BV898_09062, Protein dumpy-20 in Hypsibius exemplaris

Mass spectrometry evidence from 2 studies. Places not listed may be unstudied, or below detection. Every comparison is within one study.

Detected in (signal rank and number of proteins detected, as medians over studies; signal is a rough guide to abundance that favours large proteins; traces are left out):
whole organism [#90 of 2700 (1 study)]
whole body [#710 of 2000 (1 study)]

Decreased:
500 Gy gamma irradiation with 18 h recovery vs untreated — whole adult Hypsibius exemplaris tardigrades — 2.7× (n=3)